## Gallus gallus Nudix hydrolase domain-containing protein (NUDT14)

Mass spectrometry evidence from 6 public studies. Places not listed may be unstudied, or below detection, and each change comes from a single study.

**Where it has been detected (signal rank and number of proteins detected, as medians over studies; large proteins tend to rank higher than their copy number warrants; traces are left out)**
liver | #1500 of 5300 (1 study)
midbrain | #2100 of 5800 (1 study)
brain | #2800 of 6300 (1 study)
chondrogenic micromass culture | #2800 of 5900 (1 study)
bursa of Fabricius (Gallus gallus with Reticuloendotheliosis virus) | #3200 of 5600 (1 study)

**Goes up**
day 15 vs day 1 of chondrogenic culture [chondrogenic micromass cultures from chicken embryonic limb bud chondroprogenitor cells]: 1.8x (n=3)

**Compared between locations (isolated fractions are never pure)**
migrasomes (collagen) vs cell body [Gallus gallus embryo cells]: 1.9x lower (n=3)
migrasomes (trypsin) vs cell body [Gallus gallus embryo cells]: 1.9x lower (n=2)